PP_2420 (Outer membrane ferric siderophore receptor) in Pseudomonas putida [Q88K71]

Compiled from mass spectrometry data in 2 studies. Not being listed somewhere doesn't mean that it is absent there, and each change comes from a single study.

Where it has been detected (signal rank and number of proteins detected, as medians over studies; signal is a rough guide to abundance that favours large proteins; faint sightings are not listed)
- cultured cells | #1300 of 2600 (1 study)

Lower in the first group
- 30 mM NaF vs no NaF in PP_3125 deletion — Pseudomonas putida KT2440 cells in early exponential growth — 2.3x (n=3)
- 0.2 mM NaF vs no NaF in crcB deletion — Pseudomonas putida KT2440 cells in early exponential growth — 2.2x (n=3)

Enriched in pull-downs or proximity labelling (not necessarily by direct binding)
- PQQ2 probe vs native PQQ — Pseudomonas putida KT2440 cells labeled in situ and enriched on streptavidin — 2.5x (n=4)
- PQQ4 probe vs native PQQ — Pseudomonas putida KT2440 cells labeled in situ and enriched on streptavidin — 2.4x (n=4)